**LOC100808580 (Ribosomal protein) in Glycine max**

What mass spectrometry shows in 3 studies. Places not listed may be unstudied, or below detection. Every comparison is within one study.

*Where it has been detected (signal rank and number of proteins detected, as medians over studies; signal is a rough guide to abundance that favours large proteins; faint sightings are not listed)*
  root; #210 of 5500 (1 study)
  tofu; #210 of 1300 (1 study)
  miso (microbial community with Glycine max); #380 of 1200 (1 study)
  radicle; #770 of 3100 (1 study)
  tempeh (microbial community with Glycine max); #590 of 1100 (1 study)